== Lrrc58 (Leucine-rich repeat-containing protein 58), Mus musculus ==

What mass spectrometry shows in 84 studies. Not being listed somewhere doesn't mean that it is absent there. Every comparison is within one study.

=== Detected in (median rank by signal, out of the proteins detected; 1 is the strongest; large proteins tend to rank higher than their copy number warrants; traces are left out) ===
primary myoblasts; rank 810 of 6000 (1 study)
muscle stem cells; rank 1600 of 6900 (1 study)
nucleus pulposus; rank 1300 of 4300 (1 study)
podocytes; rank 1700 of 7400 (1 study)
tenocytes; rank 2000 of 6200 (1 study)
granulosa cells; rank 1600 of 3200 (1 study)
fetal liver HSPCs; rank 2000 of 3800 (1 study)
mIMCD3 cells; rank 2400 of 5400 (1 study)
GT1-7 cells; rank 2000 of 3700 (1 study)
B16 cells; rank 2500 of 5600 (1 study)
NCU10K cells; rank 2000 of 3600 (1 study)
cultured microglia; rank 2800 of 7000 (1 study)
forearm bone; rank 2700 of 6400 (1 study)
embryonic fibroblasts; rank 2800 of 6600 (8 studies, middle half 2500 to 3000)
mammary tumor cells; rank 1900 of 2700 (1 study)
spinal cord neural stem cells; rank 2600 of 5400 (1 study)
pericytes; rank 2600 of 5000 (1 study)
cortical neurons (Mus musculus with West Nile virus); rank 2600 of 4800 (1 study)
calvarial osteoblasts; rank 2600 of 4800 (1 study)
immortalized bone marrow-derived macrophages; rank 3100 of 6300 (1 study)
N9 microglia; rank 3100 of 6300 (1 study)
CLU177 cells; rank 2600 of 4100 (1 study)
J774A.1 cells; rank 3200 of 5900 (1 study)
embryonic cerebral cortex; rank 3300 of 6200 (2 studies, 2200 to 4300)
immortalized macrophages; rank 3000 of 4900 (1 study)
C2C12 cells; rank 3300 of 6100 (2 studies, 3000 to 3700)
IMG microglial cells; rank 3800 of 7700 (2 studies, 3200 to 4400)
lung fibroblasts; rank 3600 of 7100 (1 study)
ML-1 cells; rank 3700 of 7100 (1 study)
E0771 cells; rank 3400 of 6000 (1 study)
C2C12 myotubes; rank 3300 of 5300 (2 studies, 2300 to 4300)
thoracic aorta; rank 4100 of 7900 (1 study)
anterior presomitic mesoderm; rank 4000 of 7500 (1 study)
cortical neurons; rank 3700 of 6200 (4 studies, 2700 to 4300)
skin fibroblasts; rank 3500 of 5400 (1 study)
BV-2 cells; rank 4300 of 8100 (1 study)
soleus muscle; rank 3300 of 4800 (1 study)
bone marrow-derived macrophages; rank 3900 of 6300 (3 studies, 2800 to 5000)
somites; rank 4200 of 7500 (1 study)
hippocampal neurons; rank 4500 of 8000 (1 study)
hematopoietic progenitor cells; rank 4200 of 6600 (1 study)
B16-F10 cells; rank 4400 of 7400 (1 study)
posterior presomitic mesoderm; rank 4500 of 7400 (1 study)
liver sinusoidal endothelial cells; rank 4300 of 6500 (1 study)
microglia; rank 4800 of 7400 (1 study)
lung; rank 4900 of 7300 (2 studies, 4600 to 5200)
spinal cord macrophages; rank 5300 of 8400 (1 study)
fibroblasts; rank 5500 of 7900 (1 study)
kidney glomerulus; rank 5900 of 8800 (1 study)
primary neurons; rank 6300 of 9200 (1 study)
liver; rank 7000 of 11000 (1 study)

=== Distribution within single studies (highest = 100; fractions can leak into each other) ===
cultured microglia 100, BV-2 cells 35, microglia 17
fractions of neural stem cells: cytosol 100, whole 61, nucleus 15

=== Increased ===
primary B cells from mouse lymph nodes | activated vs naive | quantified only in Activated control (n=3)
CD19+ B cells sorted from lymph nodes of adult C57BL/6 mice | LPS and IL-4 (24 h) vs naive | quantified only in LPS + IL-4 (n=3)
B cells purified from lymph nodes of adult C57BL/6 mice | anti-CD40 (40 h) vs naive | quantified only in CD40 (n=3)
B cells purified from lymph nodes of adult C57BL/6 mice | anti-IgM (40 h) vs naive | quantified only in IgM (n=3)
B cells purified from lymph nodes of adult C57BL/6 mice | anti-IgM + anti-CD40 (40 h) vs naive | quantified only in IgM + CD40 (n=3)
cytoplasmic fraction of bone marrow cells from INR leukemic mice co-cultured with bone marrow endothelial cells | Compound 27 Elovl1 inhibitor (5 days) vs vehicle | 3.2-fold (n=3)
membrane fraction of bone marrow cells from INR leukemic mice co-cultured with bone marrow endothelial cells | Compound 27 Elovl1 inhibitor (7 days) vs vehicle | 1.9-fold (n=3)
mouse C2C12 myoblast cells | Psme3 siRNA vs control luciferase siRNA | 1.7-fold (n=2)
C2C12 mouse myoblast cells | Zbed6 knockout vs wild type | 6.3-fold
primary CD4+ T cells from mice transduced with a Foxk1 vector vs primary CD4+ T cells from mice transduced with an empty vector | FOXK1 overexpression vs empty vector, both activated with CD3/CD28 for 48 h | 1.9-fold (n=4)
primary CD4+ T cells from mice transduced with an empty vector | CD3/CD28 activation for 24 h vs non-stimulated, empty vector | quantified only in Control 24 h (n=4)
primary CD4+ T cells from mice transduced with an empty vector | CD3/CD28 activation for 48 h vs non-stimulated, empty vector | quantified only in Control 48 h (n=4)
hypothalamus of male diet-induced obese C57BL/6J mice | GLP-1RA vs vehicle | 1.8-fold (n=5)
mouse kidney medullary (KM) cells | ethanol vs untreated, in Bbs4 knockout cells | 2.9-fold (n=3)
quiescent primary lung fibroblasts from mice, grown to confluence in culture | 32 °C vs 37 °C, both in 350 mOsm/l medium | 1.6-fold (n=2)
mouse MBEC4 brain microvascular endothelial cells | GCN2iB vs DMSO, in normal arginine medium | 1.9-fold (n=3)
mouse NIH/3T3 fibroblasts | cycloheximide vs control | quantified only in Cycloheximide (n=4)

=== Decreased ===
primary B cells from mouse lymph nodes, activated in culture | rapamycin vs no rapamycin, both with anti-IgM + anti-CD40 + IL-4 | quantified only in IgM+CD40+IL-4 (n=3)
C2C12 mouse myotubes | sorafenib vs DMSO | 2.2-fold (n=3)
mouse embryonic fibroblasts with wild-type eIF2α (S/S) | 200 nM halofuginone (5 h) vs untreated, in eIF2α S/S cells | 1.6-fold (n=2)
TRF2ts Trf2-/-;p53-/- mouse embryonic fibroblasts | LB100 vs control shRNA without drug, both after 3 h telomere uncapping at 37 °C | 2.3-fold (n=3)
immortalized mouse embryonic fibroblasts | Clpp knockout plus Lonp1 knockdown vs control | quantified only in control (n=3)
mouse embryonic fibroblasts | 1.5 mM IMT (48 h) vs untreated control | 3.4-fold (n=4)
46C mouse embryonic stem cells | 2i + LIF medium vs serum + LIF medium | 1.6-fold (n=2)
mouse EPP2 pancreatic cancer cells with doxycycline-induced Cas9 | Elp3 knockout vs control, both DMSO | 3.4-fold (n=5)
mouse EPP2 pancreatic cancer cells with doxycycline-induced Cas9 | Ctu1 knockout vs control, both with 50 nM rapamycin | 9.7-fold (n=5)
mouse EPP2 pancreatic cancer cells with doxycycline-induced Cas9 | Elp3 knockout vs control, both with 50 nM rapamycin | 10-fold (n=5)
mouse EPP2 pancreatic cancer cells with doxycycline-induced Cas9 | 50 nM rapamycin (40 h) vs DMSO in Ctu1 knockout cells | 3.6-fold (n=5)
mouse EPP2 pancreatic cancer cells with doxycycline-induced Cas9 | 50 nM rapamycin (40 h) vs DMSO in Elp3 knockout cells | 2.3-fold (n=5)
immortalized adult-derived mouse microglial (IMG) cells | Kdm5b knockout pool vs wild type | 5.6-fold (n=3)
immortalized adult-derived mouse microglial (IMG) cells | LPS (24 h) vs untreated, in wild type cells | 7.6-fold (n=3)
immortalized adult-derived mouse microglial (IMG) cells | LPS (24 h) vs untreated, in Kdm5b knockout cells | 5.5-fold (n=3)
immortalized bone-marrow-derived macrophages from mice | extracellular Kdo2-lipid A (1 ng/mL, 24 h) vs untreated | 3.1-fold (n=3)
immortalized bone-marrow-derived macrophages from mice | transfected Kdo2-lipid A (1 ng/mL, 24 h) vs untreated | 3.1-fold (n=3)
immortalized bone-marrow-derived macrophages from mice | Pam3CSK4 priming then transfected Kdo2-lipid A vs untreated | 12-fold (n=3)
immortalized bone-marrow-derived macrophages from mice | Pam3CSK4 priming then transfected lipid IVa vs untreated | 2.5-fold (n=3)
immortalized mouse macrophages (wild type) | LPS (24 h) vs untreated | 4.5-fold (n=3)
immortalized mouse macrophages with CRISPR MARCKS knockout | LPS (24 h) vs untreated, in MARCKS knockout cells | 2.7-fold (n=3)
isolated glomeruli of mice | anti-THSD7A IgG vs control IgG, in wild-type mice | 3-fold (n=7)
liver of adult male C57BL/6J mice | Lrrc58 knockdown vs scramble shRNA | 2.9-fold (n=7)
mouse MBEC4 brain microvascular endothelial cells | low arginine vs normal arginine medium, both with GCN2iB | 1.5-fold (n=3)
mouse embryonic fibroblast (MEF) cells | osmotic stress (sucrose 450 mosm/L, 24 h) vs control medium, both mock transfected | 2.1-fold (n=5)
mouse embryonic fibroblast (MEF) cells | osmotic stress (sucrose 450 mosm/L, 24 h) vs control medium, both Bpgm knockdown | 1.6-fold (n=5)
allograft tumors of mouse melanoma cells grown in C57BL/6 mice | Ndufs4 knockout vs non-targeting control | 1.5-fold (n=4)
neocortex lysate of CD-1 mice | E15.5 vs E14 | 1.8-fold (n=3)
right ventricle of mice | Pkp2 conditional knockout vs control | 2.1-fold (n=5)

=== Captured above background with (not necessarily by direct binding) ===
streptavidin pull-downs from mouse cells expressing ectromelia virus C15 protein constructs | C15-TurboID proximity labeling vs 802-TurboID control | 2.1-fold (n=5)

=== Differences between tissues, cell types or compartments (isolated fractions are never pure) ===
mouse neural stem cells | nucleus vs whole cell input | 3.9-fold lower (n=4)
mouse neural stem cells | nucleus vs cytosol | 6.6-fold lower (n=4)
Mus musculus | somites vs anterior PSM at timepoint 2 | 2.4-fold lower (n=4)